# PS 40:4

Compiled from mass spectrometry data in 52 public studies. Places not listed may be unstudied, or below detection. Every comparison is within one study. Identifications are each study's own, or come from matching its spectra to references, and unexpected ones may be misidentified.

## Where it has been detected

• liver (Mus musculus)  6 studies
• blood plasma (Homo sapiens)  3 studies
• retina (Mus musculus)  3 studies
• sciatic nerve (Mus musculus)  3 studies
• Huh-7 Lok cells (Homo sapiens)  2 studies
• kidney (Mus musculus)  2 studies
• cultured cells (Trypanosoma brucei brucei)  2 studies
• leaf (Arabidopsis thaliana)  1 study
• root (Arabidopsis thaliana)  1 study
• white adipose tissue (Homo sapiens)  1 study
• Huh7 cells (Homo sapiens)  1 study
• GSC 8-11 cells (Homo sapiens)  1 study
• skeletal muscle (Homo sapiens)  1 study
• muscle (Homo sapiens)  1 study
• liver (Homo sapiens)  1 study
• BT-549 cells (Homo sapiens)  1 study
• prostate (Homo sapiens)  1 study
• hepatocytes (Homo sapiens)  1 study
• brain organoids (Homo sapiens)  1 study
• adipose stem cells (Homo sapiens)  1 study
• HEK293T cells (Homo sapiens)  1 study
• HCT116 spheroids (Homo sapiens)  1 study
• HT-29 spheroids (Homo sapiens)  1 study
• MIA PaCa-2 cells (Homo sapiens)  1 study
• frontal cortex (Homo sapiens)  1 study
• glioblastoma stem cells (Homo sapiens)  1 study
• brain (Mesocricetus auratus)  1 study
• eye (Mus musculus)  1 study
• small intestine (Mus musculus)  1 study
• testis (Mus musculus)  1 study
• blood plasma (Mus musculus)  1 study
• dorsal root ganglion (Mus musculus)  1 study
• epididymal adipose tissue (Mus musculus)  1 study
• cerebral cortex (Mus musculus)  1 study
• skeletal muscle (Mus musculus)  1 study
• RAW264.7 cells (Mus musculus)  1 study
• entorhinal cortex (Mus musculus)  1 study
• primary visual cortex (Mus musculus)  1 study
• cortical neurons (Mus musculus)  1 study
• CH12 cells (Mus musculus)  1 study
• lung (Mus musculus)  1 study
• lung (Mus musculus with Mycobacterium tuberculosis)  1 study
• brain (Mus musculus)  1 study
• spinal cord (Mus musculus)  1 study
• embryonic cerebral cortex (Mus musculus)  1 study
• blood plasma (Rattus norvegicus)  1 study
• supraspinatus muscle (Rattus norvegicus)  1 study
• distal colon (Rattus norvegicus)  1 study
• colon (Rattus norvegicus)  1 study
• intestinal neoplasm (Rattus norvegicus)  1 study
• blood serum (Rattus norvegicus)  1 study
• hippocampus (Rattus norvegicus)  1 study
• gastrocnemius muscle (Rattus norvegicus)  1 study
• heart (Rattus norvegicus)  1 study
• kidney (Rattus norvegicus)  1 study
• lung (Rattus norvegicus)  1 study
• liver (Rattus norvegicus)  1 study

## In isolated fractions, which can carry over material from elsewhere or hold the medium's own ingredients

• corpus luteum, lipid droplets (Bos taurus)  1 study
• frontal cortex, extracellular vesicles (Homo sapiens)  1 study
• RAW264.7 cells, dense microsomes (Mus musculus)  1 study
• RAW264.7 cells, mitochondria (Mus musculus)  1 study
• RAW264.7 cells, nucleus (Mus musculus)  1 study
• RAW264.7 cells, plasma membrane (Mus musculus)  1 study
• skeletal muscle, mitochondria (Mus musculus)  1 study

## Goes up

• pansteatitis vs healthy, in males [adipose tissue of wild-caught male Mozambique tilapia from Loskop Dam]: 2.6-fold (n=9)
• 30 days after rotator cuff tear vs before tear [left supraspinatus muscle of rats]: 1.7-fold (n=5)
• 60 days after rotator cuff tear vs before tear [left supraspinatus muscle of rats]: 2.2-fold (n=5)

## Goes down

• fish oil vs control [colon of rats]: 4.2-fold (n=3)
• fish oil vs no fish oil, both with AOM [colon of rats]: 4.2-fold (n=3)
• fish oil vs no fish oil, without tumor [distal colon of rats]: 4.4-fold (n=3)
• fish oil vs no fish oil, with tumor [distal colon of rats]: 4.7-fold (n=3)
• Fads2 knockout vs wild type [eye of 8-10 week old male C57BL/6J mice]: 2.6-fold (n=3)
• CMPD1 (25 µM, 14 days) persister cells vs untreated parent cells [human RKI1 patient-derived glioblastoma stem cells]: 6-fold (n=3)
• cerulenin (IC50, 48 h) vs control [human HCT 116 colorectal cancer spheroids]: 1.8-fold (n=5)
• high cholesterol/high fat diet vs normal diet, both wild type [thioglycollate-elicited peritoneal macrophages of male mice]: 3-fold (n=9)
• high cholesterol/high fat diet vs normal diet, both Ldlr knockout [thioglycollate-elicited peritoneal macrophages of male mice]: 5.3-fold (n=9)
• aged (112 weeks) vs young (8 weeks) [femoral muscle of male C57BL/6J mice]: 1.8-fold (n=5)
• Fads2 knockout vs wild type [small intestine of 8-10 week old male C57BL/6J mice]: 4.2-fold (n=3)